**Xenopus tropicalis rnpep (Arginyl aminopeptidase (Aminopeptidase B)) [Q6NVR0]**

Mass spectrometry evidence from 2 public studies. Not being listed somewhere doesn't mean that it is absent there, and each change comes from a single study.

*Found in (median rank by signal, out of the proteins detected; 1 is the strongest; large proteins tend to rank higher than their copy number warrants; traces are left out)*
• embryo: rank 240 of 1900 (1 study)
• toe tip: rank 1000 of 2300 (1 study)
• toe tip with claw: rank 1000 of 2100 (1 study)
• back skin: rank 1200 of 2100 (1 study)